## Isyna1 (Inositol-3-phosphate synthase 1), Rattus norvegicus

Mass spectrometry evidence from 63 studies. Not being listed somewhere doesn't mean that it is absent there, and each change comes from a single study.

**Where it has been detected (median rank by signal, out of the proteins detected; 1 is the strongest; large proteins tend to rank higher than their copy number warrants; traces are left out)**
spermatids  rank 33 of 4200 (1 study)
spermatocytes  rank 37 of 4300 (1 study)
testis  rank 100 of 3000 (4 studies, 96 to 160)
ovary  rank 99 of 2400 (1 study)
heart primordium  rank 280 of 7200 (1 study)
primitive heart tube  rank 330 of 7100 (1 study)
PC12 cells  rank 350 of 3600 (3 studies, 230 to 820)
INS-1 cells  rank 510 of 5000 (1 study)
prostate  rank 520 of 3900 (1 study)
Sertoli cells  rank 560 of 4400 (1 study)
intestinal fluid  rank 190 of 480 (1 study)
INS-1 832/13 cells  rank 530 of 3200 (1 study)
cochlea  rank 420 of 2000 (1 study)
cultured neuronal cells  rank 760 of 6300 (1 study)
nucleus accumbens  rank 820 of 5900 (2 studies, 750 to 900)
submandibular gland  rank 780 of 4700 (1 study)
medial amygdala  rank 790 of 4500 (1 study)
spinal cord  rank 1200 of 5500 (4 studies, 840 to 2200)
cerebrospinal fluid  rank 520 of 990 (1 study)
lung  rank 1200 of 5100 (3 studies, 1000 to 1500)
frontal cortex  rank 1400 of 5800 (2 studies, 960 to 1800)
bronchoalveolar lavage fluid  rank 630 of 1100 (1 study)
medial prefrontal cortex  rank 1500 of 4500 (1 study)
spleen  rank 1200 of 2600 (1 study)
kidney  rank 1800 of 6200 (4 studies, 1400 to 3100)
trigeminal ganglion  rank 1700 of 4800 (1 study)
INS-1E cells  rank 2000 of 6300 (2 studies, 700 to 3300)
brain  rank 1400 of 3000 (8 studies, middle half 1200 to 1800)
atrial cardiomyocytes  rank 1800 of 4400 (1 study)
hippocampus  rank 2100 of 5200 (6 studies, 1300 to 3000)
liver  rank 1900 of 4300 (4 studies, 1600 to 2200)
glomerulus  rank 2300 of 6200 (1 study)
visual cortex  rank 1300 of 1900 (1 study)
lateral septum  rank 1900 of 3800 (1 study)
cardiomyocytes  rank 2100 of 4700 (2 studies, 1900 to 2300)
thymus  rank 1900 of 3800 (1 study)
cerebral cortex  rank 2100 of 3900 (1 study)
left atrium  rank 2700 of 5600 (1 study)
right atrium  rank 2700 of 5700 (1 study)
left ventricle  rank 2700 of 5400 (1 study)
right ventricle  rank 2700 of 5300 (1 study)
heart  rank 2700 of 4600 (5 studies, 2400 to 3000)
astrocytes  rank 2400 of 3700 (1 study)
neurointermediate lobe of pituitary  rank 3600 of 6800 (1 study)
kidney tubules  rank 3400 of 5900 (1 study)
bone marrow mesenchymal stromal cells  rank 3900 of 7300 (1 study)

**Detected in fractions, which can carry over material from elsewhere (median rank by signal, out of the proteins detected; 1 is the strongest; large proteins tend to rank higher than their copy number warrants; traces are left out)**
cultured neuronal cells, culture medium  rank 310 of 2900 (1 study)
PC12 cells, culture medium  rank 310 of 1900 (1 study)
INS-1E cells, cytoplasm  rank 1600 of 6800 (1 study)

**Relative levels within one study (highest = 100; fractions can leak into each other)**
testis 100, lung 8, brain 6, spleen 5, down to skeletal muscle 3
testis 100, lung 8, kidney 5, skeletal muscle 2
microvascular fragment spheroids 100, angiotumoroids 88, tumor cell spheroids 21
fractions of INS-1E cells: cytoplasm 100, whole 40, nucleus 5, membranes 4

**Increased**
angiotumoroid (tumor cells plus microvascular fragments) vs tumor cell spheroid — angiotumoroids of primary rat breast tumor cells co-cultured with adipose-derived microvascular fragments in low-attachment culture vs spheroids of primary rat breast tumor cells grown in low-attachment culture — 4.1× (n=4)
Tbx18 transduction vs GFP transduction — neonatal rat ventricular myocytes in culture — 1.4× (n=5)

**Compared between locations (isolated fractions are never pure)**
cytoplasm vs total lysate — Rattus norvegicus INS-1E cells — 1.9× higher (n=3)
membrane fraction vs total lysate — Rattus norvegicus INS-1E cells — 13× lower (n=3)
nucleus vs total lysate — Rattus norvegicus INS-1E cells — 8.8× lower (n=3)
tubules vs glomeruli, after ex vivo perifusion — Rattus norvegicus — 2.3× lower (n=3)
liver vs brain — Rattus norvegicus — 2.3× lower (n=8, technical repeats)
leg muscle vs kidney — Rattus norvegicus — 1.8× lower (n=4)
testis vs liver, both fresh frozen — Rattus norvegicus — 77× higher (n=4)
testis vs kidney — Rattus norvegicus — 21× higher (n=4)
testis vs liver — Rattus norvegicus — 8.5× higher (n=3)